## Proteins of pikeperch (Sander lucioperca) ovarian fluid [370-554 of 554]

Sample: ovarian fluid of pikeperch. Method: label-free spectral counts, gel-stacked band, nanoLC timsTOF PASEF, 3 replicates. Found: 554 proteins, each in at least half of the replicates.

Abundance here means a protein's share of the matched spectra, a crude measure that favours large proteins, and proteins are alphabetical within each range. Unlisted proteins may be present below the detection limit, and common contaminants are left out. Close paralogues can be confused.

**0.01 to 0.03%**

| id | protein name |
| --- | --- |
| XP_031133126.2 |  |
| XP_031133344.1 | asparagine--tRNA ligase, cytoplasmic isoform X1 |
| XP_031133888.1 | sushi domain-containing protein 2-like isoform X1 |
| XP_031133999.1 | protein AMBP-like isoform X1 |
| XP_031134061.1 | malate dehydrogenase, mitochondrial |
| XP_031134268.1 | ras-related protein Rab-7a |
| XP_031134688.1 | 14-3-3 protein beta/alpha-1 |
| XP_031134753.1 | actin-related protein 3-like |
| XP_031135293.1 | fucolectin-5-like isoform X1 |
| XP_031135296.1 | fucolectin-1-like isoform X1 |
| XP_031135301.1 | fucolectin-like |
| XP_031136118.1 | ribonuclease pancreatic-like |
| XP_031136209.1 | galactocerebrosidase isoform X1 |
| XP_031136655.1 | dipeptidyl peptidase 3 |
| XP_031136720.1 | superoxide dismutase |
| XP_031136803.1 | T-complex protein 1 subunit zeta |
| XP_031137773.1 | T-complex protein 1 subunit epsilon |
| XP_031138643.1 | A disintegrin and metalloproteinase with thrombospondin motifs 20 |
| XP_031139497.1 | tyrosine 3-monooxygenase/tryptophan 5-monooxygenase activation protein, epsilon polypeptide 1 isoform X1 |
| XP_031139503.1 | 26S proteasome non-ATPase regulatory subunit 2 |
| XP_031139791.1 | peptidyl-prolyl cis-trans isomerase FKBP2 |
| XP_031140783.1 | aldo-keto reductase family 1 member B1 |
| XP_031141156.2 | collagen alpha-1(XVIII) chain-like isoform X2 |
| XP_031141430.1 | coactosin-like protein |
| XP_031141523.1 | laminin subunit alpha-4 |
| XP_031142130.1 | matrix metalloproteinase-9 |
| XP_031143405.1 | enolase 1b, (alpha) isoform X1 |
| XP_031144004.1 | uroporphyrinogen decarboxylase |
| XP_031144917.1 | basal cell adhesion molecule isoform X1 |
| XP_031145745.1 | thioredoxin |
| XP_031146817.1 | biliverdin reductase A isoform X1 |
| XP_031148117.1 | carboxypeptidase B2 |
| XP_031148526.1 | ciliary neurotrophic factor receptor subunit alpha isoform X1 |
| XP_031148539.1 | cystatin-S |
| XP_031148816.1 | elongation factor 1-alpha |
| XP_031150085.1 | proteasome subunit alpha-type 8 |
| XP_031150626.1 | glyceraldehyde-3-phosphate dehydrogenase |
| XP_031150858.1 | galactose-specific lectin nattectin-like isoform X1 |
| XP_031151792.1 | chloride intracellular channel protein 1 |
| XP_031151901.1 | ictacalcin-like |
| XP_031151998.1 | cytosolic non-specific dipeptidase-like |
| XP_031153135.1 | HHIP-like protein 1 |
| XP_031153466.1 | 60 kDa heat shock protein, mitochondrial |
| XP_031153549.1 | apolipoprotein Db |
| XP_031154340.1 | cathepsin S-like |
| XP_031155025.1 | endoplasmic reticulum resident protein 44 isoform X1 |
| XP_031155711.1 | calcium/calmodulin-dependent protein kinase type II delta 1 chain isoform X1 |
| XP_031156933.2 | Fc receptor-like protein 5 isoform X1 |
| XP_031157232.1 | nidogen-1 |
| XP_031157612.1 | inhibin beta B chain |
| XP_031158153.1 | prosaposin isoform X1 |
| XP_031158360.1 | T-complex protein 1 subunit beta |
| XP_031158363.1 | nothepsin |
| XP_031158590.1 | T-complex protein 1 subunit delta |
| XP_031158682.1 | alpha-galactosidase A |
| XP_031158782.2 | coagulation factor IXa isoform X1 |
| XP_031158947.1 | GTP-binding nuclear protein Ran |
| XP_031159178.1 | neutral alpha-glucosidase AB isoform X1 |
| XP_031159257.1 | chloride intracellular channel protein 2 |
| XP_031159715.1 | alanine--tRNA ligase, cytoplasmic |
| XP_031159822.1 | angiopoietin-related protein 4-like |
| XP_031160159.1 | caprin-2-like isoform X1 |
| XP_031160210.2 | delta-like protein C |
| XP_031160805.1 | complement C1q subcomponent subunit B |
| XP_031160809.1 | complement C1q subcomponent subunit A isoform X1 |
| XP_031161302.1 | ATP synthase subunit alpha, mitochondrial-like |
| XP_031163101.1 | lipoprotein lipase |
| XP_031163557.2 | adhesive plaque matrix protein-like isoform X1 |
| XP_031163692.1 | uncharacterized protein LOC116055797 |
| XP_031163901.1 | polypeptide N-acetylgalactosaminyltransferase 10-like |
| XP_031164781.1 | peptidyl-prolyl cis-trans isomerase A |
| XP_031165733.1 | fibulin-5 |
| XP_031166071.2 | attractin, partial |
| XP_031166482.1 | microfibril-associated glycoprotein 4-like |
| XP_031166529.1 | cochlin |
| XP_031166716.1 | clathrin, heavy chain a (Hc) isoform X3 |
| XP_031167155.2 | nidogen-1-like |
| XP_031167567.1 | multifunctional protein ADE2 isoform X1 |
| XP_031167725.1 | sodium/potassium-transporting ATPase subunit beta-1a |
| XP_031167800.1 | dermatopontin |
| XP_031169170.1 | decorin |
| XP_031169407.1 | protein FAM3C isoform X1 |
| XP_031169823.2 | uncharacterized protein LOC116060419 isoform X12 |
| XP_031169896.1 | polypeptide N-acetylgalactosaminyltransferase 2 |
| XP_031170083.1 | glutathione S-transferase theta-1b |
| XP_031171212.1 | cystatin-like |
| XP_031171425.1 | kunitz-type protease inhibitor 1-like isoform X1 |
| XP_031171666.1 | cystatin-like |
| XP_031172069.1 | titin-like isoform X1 |
| XP_031172773.1 | L-lactate dehydrogenase B-A chain |
| XP_031174041.1 | retinoid-inducible serine carboxypeptidase |
| XP_031174426.1 | complement C1q-like protein 4 isoform X5 |
| XP_031175582.1 | fructose-bisphosphate aldolase B |
| XP_031175950.2 | T-complex protein 1 subunit theta isoform X2 |
| XP_031176097.1 | ferroxidase HEPHL1-like |
| XP_031177137.1 | peroxidasin isoform X1 |
| XP_031177458.1 | receptor-type tyrosine-protein phosphatase kappa isoform X1 |
| XP_031177484.1 | clusterin |
| XP_031178115.2 | cartilage intermediate layer protein 1-like isoform X1 |
| XP_031178360.1 | ectonucleotide pyrophosphatase/phosphodiesterase family member 1 isoform X1 |
| XP_031178439.1 | cathepsin Z |
| XP_031178697.1 | cytosolic non-specific dipeptidase |
| XP_031178902.1 | biotinidase-like |
| XP_031179356.1 | proteasome subunit alpha type-5 |
| XP_031179939.1 | complement C1q-like protein 4 |
| XP_035847034.1 | talin-1 isoform X1 |
| XP_035848938.1 | immunoglobulin kappa light chain-like |
| XP_035848942.1 | uncharacterized protein LOC118493402 |
| XP_035849037.1 | digestive cysteine proteinase 2 |
| XP_035857734.1 | uncharacterized protein LOC118495213 |
| XP_035857735.1 | complement C1q subcomponent subunit C |
| XP_035858299.1 | phospholipid transfer protein |
| XP_035858663.1 | zona pellucida sperm-binding protein 4-like |
| XP_035858776.1 | fibulin-1 isoform X2 |
| XP_035860018.1 | S-formylglutathione hydrolase-like |
| XP_035860806.1 | scinderin like b isoform X1 |
| XP_035862201.1 | apolipoprotein C-I isoform X1 |
| XP_035862257.1 | uncharacterized protein LOC116036023 |
| XP_035862503.1 | ribonuclease-like 3 |
| XP_035863315.1 | uncharacterized protein LOC116038126 |

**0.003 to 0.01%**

| gene or accession | protein name |
| --- | --- |
| XP_031132893.1 | ubiquitin carboxyl-terminal hydrolase isozyme L1 |
| XP_031135206.1 | plasminogen activator inhibitor 1 |
| XP_031136998.1 | elongation factor 2 isoform X1 |
| XP_031137198.1 | angiopoietin-related protein 4 |
| XP_031137882.1 | V-type proton ATPase catalytic subunit A |
| XP_031137990.2 | cystatin-B-like |
| XP_031139371.1 | ADP-ribosylation factor 3a |
| XP_031140513.1 | 4-trimethylaminobutyraldehyde dehydrogenase |
| XP_031140638.1 | fibulin-1 isoform X2 |
| XP_031141125.1 | proteasome activator complex subunit 2 |
| XP_031142609.1 | glutathione S-transferase Mu 3-like isoform X1 |
| XP_031143794.1 | astacin-like metalloendopeptidase isoform X10 |
| XP_031143949.1 | proteasome subunit alpha type-6 |
| XP_031144065.1 | beta-2-microglobulin-like |
| XP_031144258.1 | ependymin-like 1 |
| XP_031145265.1 | lysosomal alpha-glucosidase |
| XP_031145346.1 | beta-1,3-galactosyltransferase 2-like isoform X1 |
| XP_031146116.1 | citrate synthase, mitochondrial |
| XP_031147707.1 | nidogen-2 isoform X1 |
| XP_031148613.1 | low choriolytic enzyme-like |
| XP_031149524.1 | discoidin, CUB and LCCL domain-containing protein 2 |
| XP_031150057.1 | cadherin-2 |
| XP_031150183.1 | tenascin-R isoform X1 |
| XP_031150883.1 | galactose-specific lectin nattectin-like isoform X1 |
| XP_031151006.1 | ATP-dependent RNA helicase DDX39A-like |
| XP_031151128.1 | proteasome subunit alpha type-1 |
| XP_031153077.2 | dipeptidyl peptidase 1 isoform X2 |
| XP_031154419.1 | calpain-2 catalytic subunit-like isoform X1 |
| XP_031156269.1 | V-type proton ATPase subunit B, kidney isoform |
| XP_031158652.1 | heterogeneous nuclear ribonucleoprotein A0-like |
| XP_031160222.1 | 40S ribosomal protein S3 |
| XP_031161386.1 | tissue-type plasminogen activator isoform X1 |
| XP_031162655.1 | collagen alpha-1(VI) chain |
| XP_031163094.1 | nucleolin isoform X1 |
| XP_031163617.1 | leukocyte elastase inhibitor-like isoform X2 |
| XP_031165922.1 | pentraxin-related protein PTX3-like |
| XP_031166408.1 | peptidyl-prolyl cis-trans isomerase FKBP3 |
| XP_031167467.1 | calreticulin 3a |
| XP_031168445.1 | 2',3'-cyclic-nucleotide 3'-phosphodiesterase isoform X1 |
| XP_031168698.1 | immunoglobulin lambda-1 light chain-like isoform X2 |
| XP_031168806.1 | galectin-3-binding protein A isoform X1 |
| XP_031168944.1 | high mobility group protein B2a |
| XP_031169574.1 | staphylococcal nuclease domain-containing protein 1 |
| XP_031170100.1 | glutamic-oxaloacetic transaminase 2b, mitochondrial |
| XP_031170876.1 | uncharacterized protein LOC116061107 isoform X1 |
| XP_031171428.1 | synaptic vesicle membrane protein VAT-1 homolog |
| XP_031171846.1 | carbonyl reductase |
| XP_031172193.1 | peptidyl-prolyl cis-trans isomerase B |
| XP_031173162.1 | lysosomal protective protein |
| XP_031174306.1 | muellerian-inhibiting factor isoform X1 |
| XP_031175354.1 | guanine nucleotide-binding protein subunit beta-2-like 1 |
| XP_031175451.2 | stanniocalcin-2a isoform X1 |
| XP_031176907.1 | nucleoside diphosphate kinase 3 |
| XP_031177385.2 | leukotriene A-4 hydrolase isoform X1 |
| XP_031178429.1 | probable aminopeptidase NPEPL1 |
| XP_031179766.1 | Na(+)/H(+) exchange regulatory cofactor NHE-RF1-like isoform X1 |
| XP_035849307.1 | uncharacterized protein LOC116035939 isoform X1 |
| XP_035850813.1 | cofilin-2 |
| XP_035857723.1 | CD276 antigen-like |
| XP_035857812.1 | uncharacterized protein LOC118495230 isoform X1 |
| XP_035859386.1 | immunoglobulin superfamily member 10-like |
| XP_035860320.1 | uncharacterized protein col6a3 isoform X1 |
| XP_035860512.1 | uncharacterized protein LOC116035186 |
| XP_035860731.1 | laminin subunit gamma-1 |
| XP_035860995.1 | lactose-binding lectin l-2-like |